Title: PF3D7_1342000, 40S ribosomal protein S6 in Plasmodium falciparum

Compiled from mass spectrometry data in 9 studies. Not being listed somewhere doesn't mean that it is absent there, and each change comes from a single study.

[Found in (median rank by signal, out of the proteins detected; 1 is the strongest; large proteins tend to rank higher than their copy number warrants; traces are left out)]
gametocytes: #88 of 4300 (1 study)
cultured cells: #120 of 3500 (3 studies, 64 to 130)
asexual blood stage (Plasmodium falciparum with Homo sapiens): #170 of 5900 (1 study)
stage V gametocytes: #190 of 2300 (1 study)
cultured cells (Plasmodium falciparum with Homo sapiens): #270 of 2500 (1 study)

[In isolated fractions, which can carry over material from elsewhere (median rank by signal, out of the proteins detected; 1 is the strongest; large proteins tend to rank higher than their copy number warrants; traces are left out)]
gametocytes, 45-60% sucrose fraction: #460 of 1700 (1 study)

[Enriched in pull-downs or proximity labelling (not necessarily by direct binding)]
Md1-TurboID with biotin vs untagged wild type, in streptavidin pull-downs from Plasmodium falciparum NF54 gametocytes: 2.1-fold (n=3)
GEXP15-HA-GFP IP vs parental strain IP, in anti-GFP immunoprecipitates from soluble extracts of Plasmodium falciparum 3D7 late trophozoites and schizonts: 3.7-fold (n=3)